Mus musculus Pigo (GPI ethanolamine phosphate transferase 3, catalytic subunit)

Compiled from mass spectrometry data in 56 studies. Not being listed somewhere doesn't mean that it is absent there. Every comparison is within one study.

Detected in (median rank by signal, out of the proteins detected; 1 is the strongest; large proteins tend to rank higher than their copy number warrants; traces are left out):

spinal cord macrophages; rank 2300 of 8400 (1 study)
forebrain; rank 2600 of 7600 (1 study)
round spermatids; rank 2700 of 7000 (1 study)
cerebellum; rank 3100 of 6000 (1 study)
proximal colon; rank 3100 of 5900 (1 study)
colon epithelium (Mus musculus with Citrobacter rodentium); rank 3300 of 6300 (1 study)
small intestine epithelium; rank 2900 of 4900 (1 study)
ileum; rank 3200 of 6100 (1 study)
testis; rank 3600 of 7200 (2 studies, 3000 to 4200)
gastric epithelial cells; rank 2900 of 4400 (1 study)
distal colon; rank 3400 of 6000 (1 study)
colon epithelial cells; rank 3400 of 5800 (2 studies, 2600 to 4300)
pancreas; rank 4000 of 7400 (2 studies, 3400 to 4600)
pancreatic islets; rank 4500 of 8500 (2 studies, 4300 to 4700)
glomerulus; rank 4300 of 7200 (2 studies, 3400 to 5200)
retina; rank 4300 of 7300 (1 study)
intestinal epithelial cells; rank 4400 of 7300 (1 study)
cortical neurons; rank 4700 of 8600 (1 study)
CD8+ T cells; rank 4200 of 6800 (2 studies, 4000 to 4400)
hepatocytes; rank 4600 of 7700 (2 studies, 4000 to 5200)
adipose tissue; rank 4300 of 6500 (1 study)
cerebral cortex; rank 4700 of 7800 (2 studies, 3700 to 5700)
glomeruli; rank 5300 of 9700 (1 study)
kidney tubules; rank 4400 of 6600 (1 study)
large intestine; rank 4600 of 7300 (1 study)
stomach; rank 4600 of 7100 (1 study)
hippocampus; rank 4600 of 6800 (1 study)
liver; rank 5000 of 8000 (8 studies, middle half 4700 to 5200)
brain endothelial cells; rank 4900 of 7200 (1 study)
hepatoma cells; rank 5300 of 8600 (1 study)
small intestine; rank 4800 of 6900 (1 study)
brain; rank 5000 of 7400 (3 studies, 460 to 7100)
intestine; rank 5200 of 8000 (1 study)
Th2 cells; rank 4900 of 7100 (1 study)
kidney; rank 6000 of 11000 (1 study)
colon; rank 5700 of 9400 (2 studies, 5400 to 6000)
primary neurons; rank 5700 of 9200 (1 study)
Hepa 1-6 cells; rank 5300 of 7800 (1 study)

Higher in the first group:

CD3/CD28 activation for 24 h vs non-stimulated, empty vector, in primary CD4+ T cells from mice transduced with an empty vector: 1.5-fold (n=4)
CD3/CD28 activation for 48 h vs non-stimulated, empty vector, in primary CD4+ T cells from mice transduced with an empty vector: 1.7-fold (n=4)
4 weeks vs 1 week of age, in kidney of C57BL/6J mice: 1.5-fold (n=10)
liver-specific Lonp1 knockout vs wild type, in liver of mice: 1.7-fold (n=3)
hepatocyte-specific Atg7 knockout vs control, in cytoplasmic fraction of livers from 3-month-old C57BL/6 mice: 4.8-fold
hepatocyte Atg7 knockout with p62 S351A vs control, in cytoplasmic fraction of livers from 3-month-old C57BL/6 mice: 4-fold
hepatocyte Atg7 knockout with p62 T352A vs control, in cytoplasmic fraction of livers from 3-month-old C57BL/6 mice: 3.5-fold
zygotene vs leptotene spermatocytes, in sorted male germ cells from mouse testis: 2.5-fold (n=3)

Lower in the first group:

anti-CD40 (40 h) vs naive, in B cells purified from lymph nodes of adult C57BL/6 mice: 2-fold (n=3)
anti-IgM + anti-CD40 (40 h) vs naive, in B cells purified from lymph nodes of adult C57BL/6 mice: 1.6-fold (n=3)
CD3/CD28 stimulation for 48 h vs not stimulated, Foxk1 knockout, in CD8+ T cells from wild-type mice: 1.7-fold (n=4)
unilateral ureteral obstruction vs sham operation, in kidney of adult mice: quantified only in Sham (n=5)
IgE and IL-4 vs untreated, in cultured primary mouse mast cells: 2.4-fold (n=4)
IL-4 and IL-33 vs untreated, in cultured primary mouse mast cells: 1.7-fold (n=4)
IgE, IL-4 and IL-33 vs untreated, in cultured primary mouse mast cells: 1.8-fold (n=4)

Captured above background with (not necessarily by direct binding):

PSD95 intrabody-TurboID vs control TurboID, wild-type mice, 6 months, in biotinylated proteins captured from hippocampal CA1 pyramidal neurons of mice: quantified only in WT 6m PSD95 (n=4)